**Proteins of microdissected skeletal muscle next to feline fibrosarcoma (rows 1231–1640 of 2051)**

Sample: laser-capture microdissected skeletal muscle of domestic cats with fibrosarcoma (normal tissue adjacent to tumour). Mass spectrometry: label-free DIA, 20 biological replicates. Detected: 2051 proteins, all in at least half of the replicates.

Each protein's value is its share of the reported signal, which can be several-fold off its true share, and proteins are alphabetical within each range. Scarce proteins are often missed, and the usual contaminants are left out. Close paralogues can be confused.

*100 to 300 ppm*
  A0A2I2U8P7 – Histone H2B
  A0A2I2UBL3 – Rho GDP dissociation inhibitor alpha
  A0A337S574 – Histone H2A/H2B/H3 domain-containing protein
  A0A337SE56 – RRM domain-containing protein
  A0A5F5XFU6 – Uncharacterized protein
  A0A5F5Y6H2 – AHNAK nucleoprotein
  A2M – Alpha-2-macroglobulin [A0A5F5Y1U9]
  ABCF1 – ATP binding cassette subfamily F member 1 [M3W854]
  ACACA – Acetyl-CoA carboxylase 1 [A0A2I2URX2]
  ACTN4 – Actinin alpha 4 [A0A2I2U3E4]
  ADO – 2-aminoethanethiol dioxygenase [M3WPY6]
  AKR1A1 – Aldo-keto reductase family 1 member A1 [A0A5F5XHI8]
  ANK1 – Ankyrin 1 [A0A2I2U640]
  ANP32A – Acidic leucine-rich nuclear phosphoprotein 32 family member [A0A2I2UW24]
  ANXA4 – Annexin [M3WIJ2]
  ANXA5 – Annexin [A0A5F5Y7J8]
  ARFGAP2 – ADP ribosylation factor GTPase activating protein 2 [A0A5F5XWD8]
  ARMC10 – Armadillo repeat containing 10 [A0A5F5XIQ6]
  ATAD3A – ATPase family AAA domain containing 3A [M3WAQ4]
  CAPN2 – Calpain 2 [A0A5F5XU20]
  CCDC22 – Coiled-coil domain-containing protein 22 [A0A5F5Y7C4]
  CCT5 – T-complex protein 1 subunit epsilon [M3VZR8]
  CDSN – Corneodesmosin [M3X143]
  CFB – Complement C2 [M3W2B8]
  CGNL1 – Cingulin like 1 [M3WP88]
  CLTB – Clathrin light chain [M3X8N5]
  COL5A1 – Collagen type V alpha 1 chain [A0A337SFM5]
  COL6A6 – Collagen type VI alpha 6 chain [M3WIZ5]
  CPPED1 – Serine/threonine-protein phosphatase CPPED1 [M3WUY1]
  CSE1L – Exportin-2 [M3VWN2]
  CSNK2A1 – Protein kinase domain-containing protein [A0A337SK77]
  CUL2 – Cullin 2 [M3XDF6]
  CYRIB – CYFIP related Rac1 interactor B [A0A337S5W3]
  DAD1 – Dolichyl-diphosphooligosaccharide--protein glycosyltransferase subunit DAD1 [M3X9E1]
  DCAF8 – DDB1 and CUL4 associated factor 8 [A0A2I2V359]
  DCTN1 – Dynactin subunit 1 [A0A2I2UWJ5]
  DCTN3 – Dynactin subunit 3 [A0A5F5Y2G4]
  DDAH2 – dimethylargininase [M3XC02]
  DDX1 – ATP-dependent RNA helicase [A0A337SJN2]
  DDX3X – RNA helicase [M3WY95]
  DHX15 – RNA helicase [M3WB16]
  DKC1 – Dyskerin pseudouridine synthase 1 [A0A5F5XNX1]
  DNAJC11 – DnaJ heat shock protein family (Hsp40) member C11 [M3VV71]
  DST – Dystonin [A0A337SS21]
  DYNC1H1 – Dynein cytoplasmic 1 heavy chain 1 [A0A5F5XGM1]
  EFL1 – Elongation factor like GTPase 1 [A0A337SFI6]
  EIF2A – Eukaryotic translation initiation factor 2A [M3WEX5]
  EIF2B5 – eIF-2B GDP-GTP exchange factor subunit epsilon [M3W8D3]
  EIF2S3B – protein-synthesizing GTPase [M3W5Z5]
  EIF3A – Eukaryotic translation initiation factor 3 subunit A [M3WDN7]
  EIF3D – Eukaryotic translation initiation factor 3 subunit D [A0A2I2UQW4]
  EIF3H – Eukaryotic translation initiation factor 3 subunit H [A0A337RYW3]
  EIF4B – Eukaryotic translation initiation factor 4B [A0A337SKI4]
  EIF4G3 – Eukaryotic translation initiation factor 4 gamma 3 [A0A2I2V491]
  EIF5B – Eukaryotic translation initiation factor 5B [A0A5F5XCV2]
  ENDOD1 – Endonuclease domain containing 1 [M3XGC9]
  ENSA – Endosulfine alpha [A0A337SRG9]
  EPHA2 – receptor protein-tyrosine kinase [M3WCU0]
  EPS15L1 – Epidermal growth factor receptor pathway substrate 15 like 1 [M3WIC2]
  ERLIN2 – Erlin [M3WMT2]
  FARSA – Phenylalanine--tRNA ligase alpha subunit [A0A337SST7]
  FARSB – Phenylalanine--tRNA ligase beta subunit [A0A5F5XL04]
  FBN1 – Fibrillin 1 [M3WMG2]
  FGG – Fibrinogen gamma chain [A0A5F5XLT1]
  FUT11 – Alpha-(1,3)-fucosyltransferase [A0A2I2UM36]
  FYCO1 – FYVE and coiled-coil domain autophagy adaptor 1 [A0A5F5XCH0]
  GFAP – Glial fibrillary acidic protein [M3W443]
  GPHN – Gephyrin [A0A5F5XH93]
  H1-5 – H1.5 linker histone, cluster member [M3W584]
  HMCN2 – Hemicentin 2 [M3X7U8]
  HNRNPAB – Heteroous nuclear ribonucleoprotein A/B [M3X5X9]
  HNRNPD – Heteroous nuclear ribonucleoprotein D [A0A337SSS9]
  HNRNPH1 – Heteroous nuclear ribonucleoprotein H1 [A0A5F5XXJ0]
  HNRNPH3 – Heterogeneous nuclear ribonucleoprotein H3 [A0A2I2UDQ5]
  HNRNPK – Heterogeneous nuclear ribonucleoprotein K [M3WLH7]
  HS1BP3 – HCLS1 binding protein 3 [M3VYF7]
  HSDL2 – Hydroxysteroid dehydrogenase like 2 [M3WKK8]
  HSPH1 – Heat shock protein 105 kDa [M3W7W7]
  IDH1 – Isocitrate dehydrogenase [M3W1B8]
  IMPA1 – Inositol-1-monophosphatase [A0A5F5XBU4]
  IPO5 – Importin 5 [A0A5F5XEU0]
  ITPR3 – Inositol 1,4,5-trisphosphate receptor [M3WJ91]
  LIMCH1 – LIM and calponin homology domains 1 [M3W7R0]
  LMNB1 – Lamin B1 [M3VZT0]
  LOC101082454 – Cell division control protein 42 homolog [M3XCX2]
  LOC101092524 – Acyl-CoA thioesterase 6 [A0A2I2UNB8]
  LONP1 – Lon protease homolog, mitochondrial [M3WFV4]
  LRP1 – LDL receptor related protein 1 [M3X7K5]
  LRPPRC – Leucine rich pentatricopeptide repeat containing [M3WIW7]
  LSM6 – LSM6 homolog, U6 small nuclear RNA and mRNA degradation associated [M3VZM0]
  MACROH2A1 – Core histone macro-H2A [M3WJR3]
  MAP1LC3A – Microtubule associated protein 1 light chain 3 alpha [M3XB56]
  MMUT – Methylmalonyl-CoA mutase, mitochondrial [A0A2I2U7V7]
  MOB1B – MOB kinase activator 1B [A0A337SRY0]
  MYO18B – Myosin XVIIIB [A0A5F5XE50]
  NAP1L1 – Nucleosome assembly protein 1 like 1 [M3VUF4]
  NARS1 – asparagine--tRNA ligase [M3WDZ9]
  NCLN – Nicalin [M3X7F9]
  NDUFA8 – NADH dehydrogenase [ubiquinone] 1 alpha subcomplex subunit 8 [A0A5F5Y0N6]
  NIBAN1 – Niban apoptosis regulator 1 [A0A2I2V573]
  NID2 – Nidogen 2 [A0A337SMW2]
  NT5E – 5'-nucleotidase [A0A5F5Y2E7]
  PABPC1 – Polyadenylate-binding protein [A0A337RXS6]
  PALLD – Palladin, cytoskeletal associated protein [A0A337S483]
  PDCD4 – Programmed cell death protein 4 [M3WFY9]
  PFN1 – Profilin [M3WEL8]
  PLG – Plasminogen [M3X3T9]
  PPA2 – inorganic diphosphatase [M3XD71]
  PPM1B – protein-serine/threonine phosphatase [M3WYG3]
  PRKAG1 – Protein kinase AMP-activated non-catalytic subunit gamma 1 [A0A2I2UK65]
  PRX – Periaxin [A0A5F5Y361]
  PSAP – Prosaposin [A0A5F5XUM2]
  PSMD2 – 26S proteasome non-ATPase regulatory subunit 2 [M3W8D9]
  PSMD3 – Proteasome 26S subunit, non-ATPase 3 [A0A5F5Y3E3]
  PSMD7 – Proteasome 26S subunit, non-ATPase 7 [M3WTN9]
  PTGES3 – Prostaglandin E synthase 3 [M3W5A8]
  PTRH2 – aminoacyl-tRNA hydrolase [M3WNP1]
  RAB5B – RAB5B, member RAS onco family [M3WJU7]
  RIC8A – Synembryn [A0A5F5XIT8]
  RPIA – ribose-5-phosphate isomerase [M3W8G6]
  RPL12 – 60S ribosomal protein L12 [M3WD17]
  RPN1 – Dolichyl-diphosphooligosaccharide--protein glycosyltransferase subunit 1 [M3W966]
  RPN2 – Dolichyl-diphosphooligosaccharide--protein glycosyltransferase subunit 2 [A0A337SS26]
  RPS17 – Small ribosomal subunit protein eS17 [P63275]
  RPS6 – 40S ribosomal protein S6 [M3VYQ2]
  RRAS – RAS related [M3X277]
  RSU1 – Ras suppressor protein 1 [A0A5F5XMV4]
  SASH1 – SAM and SH3 domain containing 1 [A0A337SB23]
  SEC22B – Vesicle-trafficking protein SEC22b [M3X0S7]
  SERBP1 – SERPINE1 mRNA binding protein 1 [M3VV33]
  SF3A1 – Splicing factor 3a subunit 1 [M3WG15]
  SH3BGRL3 – SH3 domain binding glutamate rich protein like 3 [M3WHM8]
  SNRPG – Small nuclear ribonucleoprotein G [A0A337S3F1]
  SPECC1 – Sperm antigen with calponin homology and coiled-coil domains 1 [A0A2I2ULU7]
  SQSTM1 – Sequestosome 1 [M3WL63]
  SRPRB – Signal recognition particle receptor subunit beta [A0A2I2U915]
  STAMBP – STAM binding protein [M3WGC0]
  STAT5B – Signal transducer and activator of transcription [M3VY00]
  STRAP – Serine/threonine kinase receptor associated protein [A0A337SU47]
  SUN2 – Sad1 and UNC84 domain containing 2 [M3WQ86]
  SYNJ2BP – Synaptojanin 2 binding protein [A0A2I2UDJ5]
  TBCE – Tubulin-specific chaperone E [A0A5F5XV55]
  TFG – Trafficking from ER to golgi regulator [M3WSD6]
  THRAP3 – Thyroid hormone receptor associated protein 3 [A0A2I2UD94]
  TIGAR – TP53 induced glycolysis regulatory phosphatase [A0A337STX6]
  TOMM70 – Translocase of outer mitochondrial membrane 70 [M3X0Z7]
  TWF2 – Twinfilin actin binding protein 2 [M3WZ17]
  UGDH – UDP-glucose 6-dehydrogenase [M3WBQ9]
  UGGT1 – UDP-glucose glycoprotein glucosyltransferase 1 [M3VWB5]
  UMPS – Uridine 5'-monophosphate synthase [M3W6I6]
  USP15 – Ubiquitin specific peptidase 15 [A0A337S5E3]
  USP9X – ubiquitinyl hydrolase 1 [A0A2I2U2V7]
  VAC14 – Protein VAC14 homolog [M3W3Z0]
  VARS1 – Valine--tRNA ligase [A0A337S2U8]
  VPS35 – Vacuolar protein sorting-associated protein 35 [A0A2I2V0W5]
  VPS36 – Vacuolar protein-sorting-associated protein 36 [M3WCJ8]
  YBX1 – Y-box binding protein 1 [A0A337SIW1]

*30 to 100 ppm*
  A0A2I2UMK2 – Prealbumin-like fold domain-containing protein
  A0A2I2V460 – Trans-golgi network protein 2
  A0A337SDR6 – Protein S100-A11
  A0A5F5XE62 – Opioid growth factor receptor (OGFr) conserved domain-containing protein
  A0A5F5XEC0 – Ribosomal protein 50S-L18Ae/60S-L20/60S-L18A domain-containing protein
  A0A5F5XG49 – Pregnancy zone protein-like
  A0A5F5XWQ4 – Immunoglobulin C1-set domain-containing protein
  AARS1 – Alanine--tRNA ligase [M3XF55]
  ABI3BP – ABI family member 3 binding protein [A0A337SDS2]
  ACAA1 – Acetyl-CoA acyltransferase 1 [A0A5F5XHF4]
  ACO1 – Aconitase 1 [M3VWD8]
  ACOT7 – Acyl-CoA thioesterase 7 [M3W5P8]
  AFM – Afamin [A0A2I2U1Z3]
  AHCYL1 – Adenosylhomocysteinase like 1 [M3W3K3]
  AK3 – GTP:AMP phosphotransferase AK3, mitochondrial [M3X611]
  ALDH16A1 – Aldehyde dehydrogenase family 16 member A1 [M3WAY7]
  AMPD3 – AMP deaminase [M3VUP4]
  APBB1 – Amyloid beta protein binding family B member 1 [A0A5F5XYF4]
  ARPC3 – Actin-related protein 2/3 complex subunit 3 [M3W1M4]
  ARSB – Arylsulfatase B [A0A5F5XIN3]
  ASAH1 – ceramidase [M3WMR0]
  ATP2B3 – Calcium-transporting ATPase [A0A2I2U0K6]
  ATP6V0D1 – V-type proton ATPase subunit [A0A337SG88]
  BAG2 – BAG cochaperone 2 [A0A337SC76]
  BCAM – Basal cell adhesion molecule (Lutheran blood group) [M3W2U8]
  BIN2 – Bridging integrator 2 [M3W248]
  CALD1 – Caldesmon 1 [A0A2I2UX31]
  CANX – Calnexin [A0A337S2D3]
  CCDC141 – Coiled-coil domain containing 141 [M3WWW8]
  CCT2 – T-complex protein 1 subunit beta [M3VWY7]
  CCT7 – T-complex protein 1 subunit eta [M3WJC5]
  CD1H11orf54 – Chromosome D1 C11orf54 homolog [A0A5F5Y4Z5]
  CD99L2 – CD99 molecule like 2 [A0A337S9J3]
  CDS2 – Phosphatidate cytidylyltransferase [M3X250]
  CISD2 – CDGSH iron-sulfur domain-containing protein 2 [M3X8M2]
  CLIC4 – Chloride intracellular channel protein [A0A337SD38]
  CLTC – Clathrin heavy chain [M3X4Z2]
  CLU – Clusterin [M3WKP2]
  COL14A1 – Collagen type XIV alpha 1 chain [M3VWP6]
  CPN2 – Carboxypeptidase N subunit 2 [M3WMF1]
  CPNE1 – Copine 1 [A0A5F5Y3I6]
  CSDE1 – Cold shock domain containing E1 [M3X1I7]
  CTNNA1 – Catenin alpha 1 [M3VX56]
  CTSG – Cathepsin G [A0A337SS37]
  DAZAP1 – DAZ associated protein 1 [A0A2I2UII0]
  DCTN4 – Dynactin subunit 4 [M3WWT3]
  DDX17 – RNA helicase [A0A2I2U5K7]
  DDX39B – RNA helicase [A0A2I2U6G2]
  DDX42 – RNA helicase [A0A337SRT6]
  DPYSL2 – Dihydropyrimidinase like 2 [A0A2I2UQR1]
  DRG1 – Developmentally regulated GTP binding protein 1 [M3VWF5]
  DSP – Desmoplakin [M3WCK3]
  DUS4L – Uncharacterized protein [A0A337S917]
  DYNC1I2 – Dynein cytoplasmic 1 intermediate chain 2 [A0A337SAR6]
  DYNC1LI1 – Dynein light intermediate chain [M3W8M1]
  DYNLRB1 – Dynein light chain roadblock [M3VY92]
  ECM1 – Extracellular matrix protein 1 [M3WRY2]
  EHD2 – EH domain containing 2 [A0A2I2U501]
  EIF2B4 – Eukaryotic translation initiation factor 2B subunit delta [A0A337S5G6]
  EIF2S1 – Eukaryotic translation initiation factor 2 subunit 1 [M3WYU5]
  EIF3F – Eukaryotic translation initiation factor 3 subunit F [A0A2I2US80]
  EIF3G – Eukaryotic translation initiation factor 3 subunit G [M3WBC3]
  EIF3I – Eukaryotic translation initiation factor 3 subunit I [M3X6Y9]
  EIF3K – Eukaryotic translation initiation factor 3 subunit K [M3WUN8]
  EIF3L – Eukaryotic translation initiation factor 3 subunit L [M3X955]
  EIF4G2 – Eukaryotic translation initiation factor 4 gamma 2 [M3WZN7]
  EMC1 – ER membrane protein complex subunit 1 [A0A2I2V0C1]
  EML4 – EMAP like 4 [M3WMH3]
  EPHX2 – Epoxide hydrolase 2 [M3WKP1]
  EPRS1 – Glutamyl-prolyl-tRNA synthetase 1 [M3VYT1]
  ERMP1 – Endoplasmic reticulum metallopeptidase 1 [M3WLK8]
  ESYT1 – Extended synaptotagmin 1 [M3WLH6]
  ESYT2 – Extended synaptotagmin 2 [A0A5F5XVH8]
  EVL – Enah/Vasp-like [A0A2I2U909]
  FAM114A1 – Family with sequence similarity 114 member A1 [M3X4J8]
  FAM98B – Family with sequence similarity 98 member B [A0A337S3P3]
  FBLN1 – Fibulin-1 [A0A337SRF9]
  FERMT2 – FERM domain containing kindlin 2 [M3XAF5]
  FGA – Fibrinogen alpha chain [M3W022]
  FGB – Fibrinogen beta chain [M3WII3]
  FLII – FLII actin remodeling protein [A0A337RTW3]
  FUBP1 – Far upstream element binding protein 1 [A0A337SRC9]
  FXR2 – FMR1 autosomal homolog 2 [M3WBS2]
  GALK1 – Galactokinase 1 [A0A337SIE8]
  GANAB – Glucosidase II alpha subunit [M3WAD1]
  GARS1 – Glycine--tRNA ligase [M3WF28]
  GBE1 – 1,4-alpha-glucan-branching enzyme [Q6T308]
  GC – Vitamin D-binding protein [M3W2Z1]
  GDI1 – Rab GDP dissociation inhibitor [M3WF17]
  GET4 – Guided entry of tail-anchored proteins factor 4 [A0A337SVX0]
  GFM1 – Elongation factor G, mitochondrial [M3WIL3]
  GNAI2 – G protein subunit alpha i2 [M3W6X3]
  H2AC1 – Histone H2A [M3XB45]
  HDHD2 – Haloacid dehalogenase like hydrolase domain containing 2 [M3VZ53]
  HGH1 – Protein HGH1 homolog [M3X5B2]
  HMGB2 – High mobility group box 2 [M3W1S7]
  HNRNPA3 – Heteroous nuclear ribonucleoprotein A3 [M3WGE6]
  HNRNPC – RRM domain-containing protein [A0A337SDT4]
  HNRNPM – Heteroous nuclear ribonucleoprotein M [A0A5F5XQH4]
  HRG – Histidine rich glycoprotein [M3WJM9]
  HSD17B6 – Hydroxysteroid 17-beta dehydrogenase 6 [M3VVL6]
  HSPA4 – Heat shock 70 kDa protein 4 [M3WGX4]
  HTT – Huntingtin [M3W2I3]
  HUWE1 – HECT-type E3 ubiquitin transferase [M3W6R3]
  HYI – Putative hydroxypyruvate isomerase [A0A5F5XBM7]
  HYOU1 – Hypoxia up-regulated 1 [M3VW30]
  IARS1 – isoleucine--tRNA ligase [M3VVG6]
  IGKV4-1 – Immunoglobulin kappa variable 4-1 [A0A337S0I7]
  ILK – Integrin-linked protein kinase [M3WMI0]
  IMPDH2 – Inosine-5'-monophosphate dehydrogenase [M3WC84]
  IPO4 – Importin 4 [M3W4C0]
  IQGAP1 – IQ motif containing GTPase activating protein 1 [A0A2I2UQN3]
  ISLR – Immunoglobulin superfamily containing leucine rich repeat [M3X315]
  ITIH2 – Inter-alpha-trypsin inhibitor heavy chain 2 [A0A337SQW0]
  ITIH5 – Inter-alpha-trypsin inhibitor heavy chain 5 [M3WEM7]
  KARS1 – Lysine--tRNA ligase [A0A2I2UD22]
  KIF1B – Kinesin family member 1B [A0A2I2UMQ6]
  KIF5B – Kinesin-like protein [M3WU61]
  KNG1 – Kininogen 1 [A0A5F5XVF5]
  KRT19 – IF rod domain-containing protein [M3VXK3]
  L3HYPDH – trans-L-3-hydroxyproline dehydratase [M3XEP5]
  LANCL2 – LanC like 2 [A0A5F5Y6L1]
  LAP3 – Cytosol aminopeptidase [A0A5F5XSP5]
  LASP1 – LIM and SH3 domain protein 1 [M3X768]
  LMAN2 – Lectin, mannose binding 2 [A0A5F5XQ31]
  LOC101094108 – Nicotinamide N-methyltransferase [A0A2I2U006]
  M3VU75 – Lipocalin/cytosolic fatty-acid binding domain-containing protein
  M3WRG5 – Pyruvate kinase
  MACF1 – Microtubule actin crosslinking factor 1 [A0A337SIW3]
  MAP2K3 – Mitogen-activated protein kinase kinase 3 [A0A5F5Y294]
  MAPK14 – Mitogen-activated protein kinase 14 [M3X6W3]
  MAPKAPK3 – non-specific serine/threonine protein kinase [M3W6Y1]
  MAVS – Mitochondrial antiviral signaling protein [A0A337S3B9]
  MCCC2 – methylcrotonoyl-CoA carboxylase [M3WJQ5]
  METAP2 – Methionine aminopeptidase 2 [A0A2I2UQQ9]
  MLEC – Malectin [A0A5F5XI14]
  MRI1 – Methylthioribose-1-phosphate isomerase [M3WF84]
  MSN – Moesin [M3WJI8]
  MYO1C – Myosin IC [A0A5F5XWB6]
  MYO9B – Myosin IXB [M3VVT2]
  MYOF – Myoferlin [M3WCE4]
  NAA15 – N-alpha-acetyltransferase 15, NatA auxiliary subunit [M3XFM7]
  NAA25 – N-alpha-acetyltransferase 25, NatB auxiliary subunit [M3W152]
  NAA50 – N-alpha-acetyltransferase 50, NatE catalytic subunit [M3WZ48]
  NCL – Nucleolin [M3WVY3]
  NLRX1 – NLR family member X1 [A0A2I2UXH7]
  NONO – Non-POU domain containing octamer binding [M3WLD5]
  NPLOC4 – NPL4 homolog, ubiquitin recognition factor [M3WHV8]
  NUDT2 – Bis(5'-nucleosyl)-tetraphosphatase [asymmetrical] [M3X650]
  OAT – Ornithine aminotransferase [M3WJK8]
  OVCA2 – Esterase OVCA2 [A0A337SXU0]
  PABPN1 – Poly(A) binding protein nuclear 1 [M3XDX6]
  PAFAH1B1 – Platelet-activating factor acetylhydrolase IB subunit beta [B0LSW3]
  PAFAH1B2 – Platelet activating factor acetylhydrolase 1b catalytic subunit 2 [M3XFC9]
  PAK2 – non-specific serine/threonine protein kinase [M3WRT4]
  PAM – Peptidylglycine alpha-amidating monooxygenase [A0A337S9K0]
  PARVA – Parvin alpha [M3WEH4]
  PC – pyruvate carboxylase [A0A2I2UW96]
  PCBD1 – 4a-hydroxytetrahydrobiopterin dehydratase [A0A5F5XDD6]
  PCCA – Propionyl-CoA carboxylase alpha chain, mitochondrial [A0A2I2U6G6]
  PCYT2 – ethanolamine-phosphate cytidylyltransferase [M3WV04]
  PDCD6IP – Programmed cell death 6 interacting protein [A0A5F5Y1P9]
  PFKL – ATP-dependent 6-phosphofructokinase [M3W043]
  PGAM5 – PGAM family member 5, mitochondrial serine/threonine protein phosphatase [A0A5F5XIX0]
  PGD – 6-phosphogluconate dehydrogenase, decarboxylating [M3WKZ2]
  PGM2 – Phosphoglucomutase 2 [M3W2Q7]
  PHLDB1 – Pleckstrin homology like domain family B member 1 [A0A2I2UWG1]
  PIGT – Phosphatidylinositol glycan anchor biosynthesis class T [M3WVG3]
  PKIA – cAMP-dependent protein kinase inhibitor alpha [A0A2I2U9N8]
  PLCG1 – Phosphoinositide phospholipase C [A0A5F5XM18]
  PLIN1 – Perilipin [A0A337SFV4]
  PLS1 – Plastin 1 [M3X5F7]
  PODN – Podocan [A0A337SVA3]
  PPA1 – inorganic diphosphatase [M3WTQ9]
  PPIF – Peptidyl-prolyl cis-trans isomerase [M3XFI8]
  PPP2CA – Serine/threonine-protein phosphatase [A0A2I2V1P8]
  PREB – Prolactin regulatory element-binding protein [M3W3K4]
  PRMT1 – Protein arginine methyltransferase 1 [A0A2I2U7T8]
  PRPF8 – Pre-mRNA processing factor 8 [M3W5M8]
  PYCARD – PYD and CARD domain containing [A0A337STP2]
  QARS1 – glutamine--tRNA ligase [A0A2I2UCN5]
  RAB6A – RAB6A, member RAS onco family [A0A337S9B8]
  RACK1 – Receptor for activated C kinase 1 [M3VZL6]
  RARS1 – Arginine--tRNA ligase, cytoplasmic [M3WRM0]
  RBM39 – RNA binding motif protein 39 [M3WUX8]
  RBM4 – RNA binding motif protein 4 [A0A2I2U7A9]
  RCC1 – Regulator of chromosome condensation 1 [M3WIT1]
  RHOT1 – Mitochondrial Rho GTPase [A0A337SHB2]
  RPL24 – Large ribosomal subunit protein eL24 [Q66WF5]
  RPL27 – 60S ribosomal protein L27 [M3WIA8]
  RPL32 – Ribosomal protein L32 [A0A2I2U6Z1]
  RPL9 – 60S ribosomal protein L9 [M3WGN1]
  RPLP2 – 60S acidic ribosomal protein P2 [M3W9K1]
  RPS16 – Ribosomal protein S16 [M3WDU7]
  RTRAF – RNA transcription, translation and transport factor protein [M3VYX1]
  RUVBL2 – RuvB-like helicase [M3W067]
  S100A10 – Protein S100-A10 [M3WD86]
  SARS1 – serine--tRNA ligase [M3WM92]
  SCAMP3 – Secretory carrier-associated membrane protein [A0A2I2URT1]
  SCFD2 – Sec1 family domain containing 2 [A0A2I2UBP7]
  SCRIB – Scribble planar cell polarity protein [M3VVW8]
  SEC11A – Signal peptidase complex catalytic subunit SEC11 [M3X3W0]
  SEC61B – Protein transport protein Sec61 subunit beta [M3WGK3]
  SEPTIN11 – Septin [A0A5F5XMV2]
  SEPTIN7 – Septin [M3X872]
  SERPINB10 – Serpin family B member 10 [M3W9H4]
  SERPINF1 – Serpin family F member 1 [M3W5N1]
  SF3B1 – Splicing factor 3b subunit 1 [A0A2I2UZX4]
  SH3GLB1 – Endophilin-B1 [M3XAM1]
  SND1 – Staphylococcal nuclease domain-containing protein [A0A2I2UA05]
  SNRPD3 – Small nuclear ribonucleoprotein Sm D3 [A0A337SKF2]
  SNTB2 – Syntrophin beta 2 [A0A337SBT5]
  SNX5 – Sorting nexin 5 [A0A337SWF4]
  SPAG9 – Sperm associated antigen 9 [M3W6F1]
  SPTAN1 – Spectrin alpha, non-erythrocytic 1 [A0A2I2UB74]
  SPTBN1 – Spectrin beta chain [A0A2I2UGD2]
  SRSF1 – Serine/arginine-rich splicing factor 1 [M3VY56]
  SSB – Small RNA binding exonuclease protection factor La [M3WFE1]
  SSR4 – Translocon-associated protein subunit delta [A0A5F5XKA8]
  STOM – Stomatin [M3XCB8]
  STT3B – dolichyl-diphosphooligosaccharide--protein glycotransferase [M3X7Z4]
  SUGT1 – SGT1 homolog, MIS12 kinetochore complex assembly cochaperone [M3W484]
  SYMPK – Symplekin scaffold protein [M3W7J5]
  SYNCRIP – Synaptotagmin binding cytoplasmic RNA interacting protein [M3X0E7]
  TALDO1 – Transaldolase [A0A5F5XJB4]
  TARS1 – threonine--tRNA ligase [A0A337SRL7]
  TCP1 – T-complex protein 1 subunit alpha [M3VZ89]
  TGM2 – Transglutaminase 2 [A0A5F5XNE0]
  THOP1 – Thimet oligopeptidase 1 [A0A5F5XZ67]
  TJP1 – Tight junction protein 1 [A0A2I2U4E0]
  TMED10 – Transmembrane p24 trafficking protein 10 [M3VWQ5]
  TOR1AIP1 – Torsin 1A interacting protein 1 [A0A5F5XI18]
  TRPV2 – Transient receptor potential cation channel subfamily V member 2 [M3WA88]
  TSG101 – Tumor susceptibility 101 [A0A337SU32]
  TTLL12 – Tubulin tyrosine ligase like 12 [M3WGD7]
  TUBB6 – Tubulin beta chain [A0A2I2UAT5]
  UBAP2L – Ubiquitin associated protein 2 like [A0A5F5XHK7]
  UBE2I – Ubiquitin conjugating enzyme E2 I [M3WVU8]
  UBE2O – Ubiquitin conjugating enzyme E2 O [M3W433]
  UBE4B – Ubiquitin conjugation factor E4 [A0A5F5XE02]
  UBR4 – Ubiquitin protein ligase E3 component n-recognin 4 [A0A5F5XFT1]
  UFL1 – E3 UFM1-protein ligase 1 [M3W8F2]
  USP47 – Ubiquitin carboxyl-terminal hydrolase 47 [M3WSE7]
  VAT1 – Vesicle amine transport 1 [M3WIA9]
  VPS25 – Vacuolar protein-sorting-associated protein 25 [A0A2I2UFC7]
  VPS39 – VPS39 subunit of HOPS complex [A0A5F5XSW9]
  VPS45 – Vacuolar protein sorting 45 homolog [M3WCQ2]
  VWA1 – von Willebrand factor A domain containing 1 [M3WSQ2]
  WDR77 – WD repeat domain 77 [M3W4G4]
  WFS1 – Wolframin ER transmembrane glycoprotein [M3WE87]
  YARS1 – Tyrosine--tRNA ligase [M3VV93]
  YWHAB – Tyrosine 3-monooxygenase/tryptophan 5-monooxygenase activation protein beta [M3WFK3]
  YWHAZ – Tyrosine 3-monooxygenase/tryptophan 5-monooxygenase activation protein zeta [M3WVC7]